== Hook3, Hook microtubule-tethering protein 3 in Rattus norvegicus ==

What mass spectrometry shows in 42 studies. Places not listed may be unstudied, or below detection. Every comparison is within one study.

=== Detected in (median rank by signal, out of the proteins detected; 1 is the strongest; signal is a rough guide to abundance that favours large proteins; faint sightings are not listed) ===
cultured neuronal cells [#790 of 6300 (1 study)]
cardiac fibroblasts [#910 of 2800 (1 study)]
PC12 cells [#1200 of 3900 (1 study)]
medial prefrontal cortex [#1300 of 4500 (1 study)]
cardiomyocytes [#1300 of 4000 (3 studies, 1000 to 1400)]
visual cortex [#900 of 1900 (1 study)]
neurointermediate lobe of pituitary [#1900 of 7400 (2 studies, 930 to 2800)]
spinal cord [#1800 of 6700 (2 studies, 1300 to 2300)]
cerebellum molecular layer [#1600 of 5100 (1 study)]
cardiomyocyte-neuron co-culture [#1200 of 2500 (1 study)]
cortical neurons [#1700 of 4700 (1 study)]
heart left ventricle [#1500 of 2800 (1 study)]
Sertoli cells [#1900 of 4400 (1 study)]
astrocytes [#1800 of 3700 (1 study)]
hippocampus [#2000 of 4600 (6 studies, 1600 to 3100)]
glomerulus [#2400 of 6200 (1 study)]
liver [#1900 of 4100 (3 studies, 1500 to 2800)]
kidney [#2400 of 6200 (2 studies, 1800 to 3000)]
bone marrow mesenchymal stromal cells [#2600 of 7300 (1 study)]
lung [#2700 of 7600 (2 studies, 2100 to 3200)]
cerebellar white matter [#2100 of 4900 (1 study)]
right atrium [#2400 of 5700 (1 study)]
R28 cells [#2100 of 4200 (1 study)]
oligodendrocyte precursor cells [#1900 of 3400 (1 study)]
skeletal muscle [#1900 of 3400 (1 study)]
left ventricle [#2400 of 5400 (1 study)]
frontal cortex [#2500 of 5800 (2 studies, 2400 to 2700)]
left atrium [#2500 of 5600 (1 study)]
kidney tubules [#2600 of 5900 (1 study)]
medial amygdala [#2300 of 4500 (1 study)]
nucleus accumbens [#2700 of 5900 (2 studies, 2600 to 2900)]
right ventricle [#2600 of 5300 (1 study)]
heart [#2600 of 4600 (3 studies, 2100 to 2900)]
NR8383 cells [#3100 of 6000 (1 study)]
brain [#2600 of 3900 (1 study)]
INS-1E cells [#4400 of 10000 (1 study)]
trigeminal ganglion [#3300 of 4800 (1 study)]

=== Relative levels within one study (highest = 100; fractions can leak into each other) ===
skeletal muscle 100, lung 88, kidney 52, testis 25
fractions of INS-1E cells: cytoplasm 100, whole 38, nucleus 22, membranes 17

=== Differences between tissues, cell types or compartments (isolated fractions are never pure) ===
cardiac fibroblasts vs cardiomyocytes [Rattus norvegicus]: 1.7x higher (n=3)
cytoplasm vs total lysate [Rattus norvegicus INS-1E cells]: 1.9x higher (n=3)
membrane fraction vs total lysate [Rattus norvegicus INS-1E cells]: 2.8x lower (n=3)
nucleus vs total lysate [Rattus norvegicus INS-1E cells]: 1.9x lower (n=3)
lung vs kidney [Rattus norvegicus]: 1.5x higher (n=4)
leg muscle vs kidney [Rattus norvegicus]: 2.1x higher (n=4)